VIT_16s0022g00680 – Monocopper oxidase-like protein SKS1 in Vitis vinifera

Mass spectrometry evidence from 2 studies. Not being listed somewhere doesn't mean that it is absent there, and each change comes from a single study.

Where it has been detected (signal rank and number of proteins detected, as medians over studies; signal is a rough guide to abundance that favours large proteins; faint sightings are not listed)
- leaf petiole	no. 1800 of 3900 (1 study)
- leaf petiole (Vitis vinifera with Grapevine red blotch virus)	no. 1800 of 4000 (1 study)

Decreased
- veraison vs pre-veraison [berry mesocarp of Niagara Rosada grapevine]: 1.7x (n=3)
- post-veraison vs pre-veraison [berry mesocarp of Niagara Rosada grapevine]: 2.2x (n=3)